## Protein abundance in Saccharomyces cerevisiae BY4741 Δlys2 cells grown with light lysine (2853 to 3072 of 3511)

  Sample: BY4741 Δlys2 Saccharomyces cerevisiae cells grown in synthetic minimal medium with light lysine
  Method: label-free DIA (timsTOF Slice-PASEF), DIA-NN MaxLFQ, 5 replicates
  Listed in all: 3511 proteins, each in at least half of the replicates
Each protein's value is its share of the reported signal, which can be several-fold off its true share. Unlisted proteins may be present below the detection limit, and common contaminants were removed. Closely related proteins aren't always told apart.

| rank | symbol | share (ppm) | detected in |
| --- | --- | --- | --- |
| 2853 | SKN1 | 22 | 5/5 |
| 2854 | PRP8 | 22 | 5/5 |
| 2855 | MSN4 | 22 | 5/5 |
| 2856 | PRP39 | 22 | 5/5 |
| 2857 | GFD1 | 22 | 5/5 |
| 2858 | OCT1 | 22 | 5/5 |
| 2859 | TMA23 | 22 | 4/5 |
| 2860 | YMR160W | 22 | 4/5 |
| 2861 | DGA1 | 22 | 5/5 |
| 2862 | MRPS5 | 22 | 5/5 |
| 2863 | TCO89 | 22 | 5/5 |
| 2864 | SCY1 | 22 | 5/5 |
| 2865 | ACK1 | 22 | 5/5 |
| 2866 | RTG1 | 22 | 5/5 |
| 2867 | MTR3 | 22 | 5/5 |
| 2868 | DAS2 | 22 | 5/5 |
| 2869 | IGO2 | 22 | 5/5 |
| 2870 | VNX1 | 22 | 5/5 |
| 2871 | PXP2 | 22 | 5/5 |
| 2872 | LUC7 | 22 | 5/5 |
| 2873 | ATP10 | 22 | 5/5 |
| 2874 | SMC4 | 22 | 5/5 |
| 2875 | NTE1 | 22 | 5/5 |
| 2876 | NBA1 | 22 | 5/5 |
| 2877 | RPC31 | 22 | 5/5 |
| 2878 | RMD8 | 22 | 5/5 |
| 2879 | RPC11 | 22 | 5/5 |
| 2880 | CCZ1 | 22 | 5/5 |
| 2881 | RRF1 | 22 | 5/5 |
| 2882 | TOM20 | 22 | 5/5 |
| 2883 | ERG7 | 22 | 5/5 |
| 2884 | SNU71 | 22 | 5/5 |
| 2885 | SFK1 | 22 | 5/5 |
| 2886 | CCL1 | 22 | 5/5 |
| 2887 | MRPL39 | 22 | 5/5 |
| 2888 | YDR286C | 21 | 5/5 |
| 2889 | PRP6 | 21 | 5/5 |
| 2890 | SIW14 | 21 | 5/5 |
| 2891 | LRG1 | 21 | 5/5 |
| 2892 | RRP40 | 21 | 5/5 |
| 2893 | LAC1 | 21 | 4/5 |
| 2894 | IES5 | 21 | 5/5 |
| 2895 | SIP1 | 21 | 5/5 |
| 2896 | NHP10 | 21 | 5/5 |
| 2897 | FAA3 | 21 | 5/5 |
| 2898 | LOT5 | 21 | 5/5 |
| 2899 | AIM39 | 21 | 5/5 |
| 2900 | CAT5 | 21 | 5/5 |
| 2901 | DBF20 | 21 | 5/5 |
| 2902 | APM2 | 21 | 5/5 |
| 2903 | YLF2 | 21 | 5/5 |
| 2904 | ASG1 | 21 | 5/5 |
| 2905 | HIR3 | 21 | 5/5 |
| 2906 | PDH1 | 21 | 5/5 |
| 2907 | FOB1 | 21 | 5/5 |
| 2908 | SGF29 | 21 | 5/5 |
| 2909 | SSL1 | 21 | 5/5 |
| 2910 | DNF3 | 21 | 5/5 |
| 2911 | DML1 | 21 | 5/5 |
| 2912 | MRPL50 | 21 | 5/5 |
| 2913 | ALY2 | 21 | 5/5 |
| 2914 | VPS36 | 21 | 5/5 |
| 2915 | MSM1 | 21 | 5/5 |
| 2916 | CDC23 | 21 | 5/5 |
| 2917 | MAK16 | 21 | 5/5 |
| 2918 | TIP20 | 21 | 5/5 |
| 2919 | MDM12 | 21 | 5/5 |
| 2920 | OST6 | 21 | 5/5 |
| 2921 | HCA4 | 21 | 5/5 |
| 2922 | UTR1 | 21 | 5/5 |
| 2923 | FCP1 | 21 | 5/5 |
| 2924 | BUD27 | 21 | 5/5 |
| 2925 | COG7 | 21 | 5/5 |
| 2926 | FLC1 | 21 | 5/5 |
| 2927 | SPC97 | 21 | 5/5 |
| 2928 | KEI1 | 21 | 5/5 |
| 2929 | RAX2 | 21 | 5/5 |
| 2930 | RGT1 | 20 | 5/5 |
| 2931 | RGA1 | 20 | 3/5 |
| 2932 | STE13 | 20 | 5/5 |
| 2933 | POG1 | 20 | 5/5 |
| 2934 | MBP1 | 20 | 5/5 |
| 2935 | SPT2 | 20 | 5/5 |
| 2936 | CMC2 | 20 | 3/5 |
| 2937 | RSC1 | 20 | 5/5 |
| 2938 | HER2 | 20 | 5/5 |
| 2939 | CTF18 | 20 | 5/5 |
| 2940 | UBP13 | 20 | 5/5 |
| 2941 | NBP35 | 20 | 5/5 |
| 2942 | CPD1 | 20 | 5/5 |
| 2943 | EXP1 | 20 | 5/5 |
| 2944 | TLG2 | 20 | 5/5 |
| 2945 | ECM30 | 20 | 5/5 |
| 2946 | TFC6 | 20 | 5/5 |
| 2947 | YCL012C | 20 | 5/5 |
| 2948 | PRP18 | 20 | 5/5 |
| 2949 | COG6 | 20 | 5/5 |
| 2950 | ALG13 | 20 | 5/5 |
| 2951 | RLP7 | 20 | 5/5 |
| 2952 | BUL1 | 20 | 5/5 |
| 2953 | RSM22 | 20 | 5/5 |
| 2954 | SRX1 | 20 | 5/5 |
| 2955 | SDS3 | 20 | 5/5 |
| 2956 | RIB1 | 20 | 5/5 |
| 2957 | IML1 | 20 | 5/5 |
| 2958 | YJL049W | 20 | 5/5 |
| 2959 | TRS23 | 20 | 5/5 |
| 2960 | YGR127W | 20 | 5/5 |
| 2961 | RAD7 | 20 | 5/5 |
| 2962 | YCS4 | 20 | 5/5 |
| 2963 | YAP3 | 20 | 5/5 |
| 2964 | YMR209C | 20 | 5/5 |
| 2965 | CTR1 | 20 | 5/5 |
| 2966 | SEC39 | 20 | 5/5 |
| 2967 | MGR1 | 20 | 5/5 |
| 2968 | TAF2 | 20 | 5/5 |
| 2969 | CFT2 | 20 | 5/5 |
| 2970 | YNL058C | 20 | 5/5 |
| 2971 | STE2 | 20 | 5/5 |
| 2972 | SLG1 | 20 | 5/5 |
| 2973 | YOR022C | 20 | 5/5 |
| 2974 | CRM2 | 20 | 5/5 |
| 2975 | GLO4 | 20 | 5/5 |
| 2976 | UBC12 | 20 | 5/5 |
| 2977 | MDM35 | 20 | 5/5 |
| 2978 | HAA1 | 20 | 5/5 |
| 2979 | TDA9 | 20 | 4/5 |
| 2980 | BTS1 | 20 | 5/5 |
| 2981 | SAY1 | 20 | 5/5 |
| 2982 | BRE2 | 20 | 5/5 |
| 2983 | RIB2 | 20 | 5/5 |
| 2984 | OMS1 | 19 | 5/5 |
| 2985 | TAF1 | 19 | 5/5 |
| 2986 | TAF9 | 19 | 5/5 |
| 2987 | HSH155 | 19 | 5/5 |
| 2988 | YGL108C | 19 | 5/5 |
| 2989 | ALG11 | 19 | 5/5 |
| 2990 | GRS2 | 19 | 5/5 |
| 2991 | ATG26 | 19 | 5/5 |
| 2992 | PTH2 | 19 | 5/5 |
| 2993 | NCS2 | 19 | 5/5 |
| 2994 | MSW1 | 19 | 5/5 |
| 2995 | UBP10 | 19 | 5/5 |
| 2996 | RTG3 | 19 | 5/5 |
| 2997 | MSL5 | 19 | 5/5 |
| 2998 | BDS1 | 19 | 5/5 |
| 2999 | CRG1 | 19 | 5/5 |
| 3000 | AGX1 | 19 | 5/5 |
| 3001 | DUO1 | 19 | 5/5 |
| 3002 | IWR1 | 19 | 5/5 |
| 3003 | TAO3 | 19 | 5/5 |
| 3004 | RSM27 | 19 | 3/5 |
| 3005 | RDI1 | 19 | 5/5 |
| 3006 | LAM6 | 19 | 5/5 |
| 3007 | YDR109C | 19 | 5/5 |
| 3008 | SPC29 | 19 | 5/5 |
| 3009 | SNF5 | 19 | 5/5 |
| 3010 | CNM67 | 19 | 5/5 |
| 3011 | HIF1 | 19 | 5/5 |
| 3012 | GPB1 | 19 | 5/5 |
| 3013 | TAZ1 | 19 | 5/5 |
| 3014 | ORC5 | 19 | 4/5 |
| 3015 | SAS5 | 19 | 5/5 |
| 3016 | VPS54 | 19 | 5/5 |
| 3017 | STE50 | 19 | 5/5 |
| 3018 | SPP381 | 19 | 5/5 |
| 3019 | GPI12 | 19 | 5/5 |
| 3020 | YNR021W | 19 | 5/5 |
| 3021 | NRP1 | 19 | 5/5 |
| 3022 | GYP1 | 18 | 5/5 |
| 3023 | RRD2 | 18 | 5/5 |
| 3024 | BNI4 | 18 | 5/5 |
| 3025 | MKK1 | 18 | 5/5 |
| 3026 | BET5 | 18 | 5/5 |
| 3027 | YLR177W | 18 | 5/5 |
| 3028 | MDV1 | 18 | 5/5 |
| 3029 | NUD1 | 18 | 5/5 |
| 3030 | TRS130 | 18 | 5/5 |
| 3031 | SQS1 | 18 | 5/5 |
| 3032 | SRO7 | 18 | 5/5 |
| 3033 | URN1 | 18 | 5/5 |
| 3034 | PHO23 | 18 | 5/5 |
| 3035 | GEM1 | 18 | 5/5 |
| 3036 | REX4 | 18 | 5/5 |
| 3037 | YKU80 | 18 | 5/5 |
| 3038 | BUD21 | 18 | 5/5 |
| 3039 | RHB1 | 18 | 5/5 |
| 3040 | PEX5 | 18 | 5/5 |
| 3041 | CYT2 | 18 | 4/5 |
| 3042 | YGR122W | 18 | 5/5 |
| 3043 | GEP3 | 18 | 5/5 |
| 3044 | EOS1 | 18 | 5/5 |
| 3045 | SKP2 | 18 | 5/5 |
| 3046 | MRPS12 | 18 | 5/5 |
| 3047 | DAL81 | 18 | 4/5 |
| 3048 | VTS1 | 18 | 5/5 |
| 3049 | ATG11 | 18 | 5/5 |
| 3050 | LIP1 | 18 | 5/5 |
| 3051 | LGE1 | 18 | 5/5 |
| 3052 | NSG2 | 18 | 5/5 |
| 3053 | ITC1 | 18 | 5/5 |
| 3054 | UTP9 | 18 | 5/5 |
| 3055 | DUN1 | 18 | 5/5 |
| 3056 | MED7 | 18 | 5/5 |
| 3057 | COG8 | 18 | 5/5 |
| 3058 | YKL023W | 18 | 5/5 |
| 3059 | MKC7 | 18 | 5/5 |
| 3060 | RTR1 | 18 | 5/5 |
| 3061 | RNT1 | 18 | 5/5 |
| 3062 | SIZ1 | 18 | 5/5 |
| 3063 | ELO2 | 18 | 5/5 |
| 3064 | SNF2 | 17 | 5/5 |
| 3065 | YLR001C | 17 | 4/5 |
| 3066 | IMA1 | 17 | 5/5 |
| 3067 | BUB3 | 17 | 5/5 |
| 3068 | PCL8 | 17 | 5/5 |
| 3069 | VPS9 | 17 | 5/5 |
| 3070 | YJL132W | 17 | 4/5 |
| 3071 | AIR2 | 17 | 5/5 |
| 3072 | PIN2 | 17 | 5/5 |